== Mus musculus Gad2 – Glutamate decarboxylase 2 ==

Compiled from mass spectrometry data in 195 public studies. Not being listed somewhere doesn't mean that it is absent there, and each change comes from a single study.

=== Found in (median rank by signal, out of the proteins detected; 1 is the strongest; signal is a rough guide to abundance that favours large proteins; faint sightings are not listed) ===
* hypothalamus: rank 160 of 3900 (9 studies, middle half 150 to 450)
* ventral tegmental area: rank 260 of 3200 (1 study)
* olfactory bulb: rank 350 of 3600 (3 studies, 130 to 490)
* cultured hippocampal neurons: rank 410 of 4400 (1 study)
* thalamus: rank 440 of 5200 (2 studies, 430 to 450)
* medial forebrain bundle: rank 260 of 1500 (1 study)
* nucleus accumbens: rank 300 of 1700 (4 studies, 180 to 540)
* midbrain: rank 530 of 5100 (1 study)
* ventral mesencephalon: rank 290 of 1500 (1 study)
* dentate gyrus granule cell layer: rank 490 of 3700 (1 study)
* striatum: rank 580 of 4900 (10 studies, middle half 460 to 700)
* frontal cortex: rank 560 of 4200 (3 studies, 270 to 860)
* hippocampal CA pyramidal cell layer: rank 530 of 3800 (1 study)
* primary neurons: rank 880 of 9200 (1 study)
* prefrontal cortex: rank 760 of 5600 (4 studies, 590 to 790)
* medial prefrontal cortex: rank 510 of 2400 (1 study)
* brain: rank 710 of 4400 (46 studies, middle half 490 to 1100)
* suprachiasmatic nucleus: rank 420 of 1500 (1 study)
* hippocampus: rank 720 of 4200 (44 studies, middle half 500 to 1200)
* brainstem: rank 820 of 5000 (2 studies, 740 to 910)
* mixed forebrain culture: rank 690 of 3300 (1 study)
* cerebral cortex: rank 810 of 4500 (15 studies, middle half 600 to 1100)
* hippocampal graft (Homo sapiens with Mus musculus): rank 1100 of 7600 (1 study)
* cortico-hippocampal neurons: rank 800 of 3800 (1 study)
* caudate putamen: rank 500 of 1500 (1 study)
* circle of Willis: rank 880 of 4000 (1 study)
* corpus callosum: rank 1100 of 5100 (2 studies, 770 to 1400)
* cortical neurons: rank 1300 of 6900 (3 studies, 530 to 1700)
* cortex: rank 920 of 3400 (4 studies, 540 to 1300)
* dentate gyrus: rank 1000 of 3800 (2 studies, 820 to 1200)
* cerebellum: rank 1200 of 4500 (10 studies, middle half 910 to 1500)
* spinal cord: rank 1000 of 3300 (5 studies, 780 to 1100)
* hippocampal neurons: rank 1600 of 7300 (2 studies, 700 to 2600)
* forebrain: rank 1400 of 4700 (2 studies, 540 to 2300)
* retina: rank 1500 of 4500 (12 studies, middle half 1300 to 1900)
* motor cortex: rank 1000 of 2100 (1 study)
* neural retina: rank 1800 of 6200 (2 studies, 1300 to 2300)
* muscle: rank 1600 of 3500 (1 study)
* Purkinje cells: rank 1500 of 2600 (1 study)
* dorsal root ganglion: rank 3900 of 6600 (2 studies, 3500 to 4300)
* astrocytes: rank 3800 of 6200 (1 study)

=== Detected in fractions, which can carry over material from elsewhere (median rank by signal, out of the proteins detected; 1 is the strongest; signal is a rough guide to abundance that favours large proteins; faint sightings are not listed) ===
* hippocampus, cytosol: rank 400 of 7800 (1 study)
* brain, synaptosomes: rank 210 of 1800 (1 study)
* inferior colliculus, synaptosome-enriched P2 fraction: rank 390 of 4700 (1 study)
* cerebral cortex, cytosol: rank 590 of 8200 (1 study)
* hippocampus, FACS-sorted mossy fiber synaptosomes: rank 370 of 2400 (1 study)
* striatum, crude synaptosomes: rank 230 of 830 (1 study)
* striatum, synaptic mitochondria: rank 270 of 1000 (1 study)
* brain, mitochondria: rank 480 of 2700 (2 studies, 340 to 610)
* synaptosomes: rank 450 of 2300 (2 studies, 410 to 480)
* cerebral cortex, synaptosomes: rank 750 of 6400 (2 studies, 390 to 1100)
* striatum, synaptosomes: rank 840 of 7800 (1 study)
* cortical neuron neurites, neurites: rank 670 of 4500 (1 study)
* hippocampus, synaptosomes: rank 720 of 5000 (3 studies, 490 to 960)
* cerebral cortex, synaptoneurosomes: rank 990 of 8600 (1 study)
* brain, synaptoneurosomes: rank 730 of 4300 (1 study)
* hippocampus, P2 membrane fraction: rank 620 of 2900 (1 study)
* forebrain, integral membranes: rank 540 of 1900 (1 study)
* striatum synaptosomes, synaptosomes: rank 640 of 2500 (1 study)
* brain, membranes: rank 850 of 4300 (2 studies, 700 to 990)
* frontal cortex, synaptosomes: rank 810 of 2800 (1 study)
* cortical neuron soma, soma: rank 1300 of 5800 (1 study)

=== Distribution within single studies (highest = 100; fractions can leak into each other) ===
* brain 100, kidney 7, liver 6
* brain 100, liver 9, kidney 8
* dorsal spinal cord 100, dorsal root ganglion 7, paw skin 4, sciatic nerve 4
* tectum 100, striatum 79, olfactory bulb 73, septum 58, down to cerebellum 28

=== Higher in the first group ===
* cortex and hippocampus of mouse brain | Lamp2a knockout vs wild type | 2.1-fold (n=3)
* brain of C57BL/6J mice | 4 weeks vs 1 week of age | 3.3-fold (n=9)

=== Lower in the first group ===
* brain of mice | aged vs postnatal day 25 | 2-fold (n=3)
* retina of Oat mutant mouse line | Oat knockout vs heterozygous | 1.9-fold (n=4)

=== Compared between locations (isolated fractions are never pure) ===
* Mus musculus | brain capillary fraction vs whole brain lysate | quantified only in whole brain (n=4)
* Mus musculus | isolated brain endothelial cells vs full brain tissue | 340-fold lower (n=4)
* Mus musculus synaptic membranes | cerebellum vs hippocampus, males | 1.7-fold lower (n=4)
* Mus musculus | cerebellum vs frontal cortex | 1.6-fold lower (n=8)
* Mus musculus | dorsal spinal cord vs dorsal root ganglia | 11-fold higher (n=6)
* Mus musculus | kidney vs brain | 14-fold lower (n=2)
* Mus musculus | kidney vs brain | 13-fold lower (n=2)
* Mus musculus | liver vs brain | 18-fold lower (n=2)
* Mus musculus | liver vs brain | 11-fold lower (n=2)